== Trbv13-3 – T cell receptor beta, variable 13-3 in Mus musculus ==

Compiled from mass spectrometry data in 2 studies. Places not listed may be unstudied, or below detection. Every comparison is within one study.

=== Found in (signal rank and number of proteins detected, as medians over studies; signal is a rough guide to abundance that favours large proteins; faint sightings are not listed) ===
CD4+ T cells — #4500 of 7100 (1 study)

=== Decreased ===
CD3/CD28 activation for 24 h vs non-stimulated, empty vector, in primary CD4+ T cells from mice transduced with an empty vector: 1.8× (n=4)
CD3/CD28 activation for 48 h vs non-stimulated, empty vector, in primary CD4+ T cells from mice transduced with an empty vector: 3.3× (n=4)